## Felis catus RNA helicase (DDX3X) [A0ABI7VTC2]

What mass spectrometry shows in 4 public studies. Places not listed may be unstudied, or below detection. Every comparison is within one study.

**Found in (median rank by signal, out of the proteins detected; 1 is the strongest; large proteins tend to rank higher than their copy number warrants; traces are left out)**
  brain [#220 of 1300 (1 study)]
  renal medulla [#360 of 2400 (1 study)]
  renal cortex [#530 of 2600 (1 study)]
  oocytes [#1200 of 3200 (1 study)]
  skeletal muscle [#1400 of 2100 (1 study)]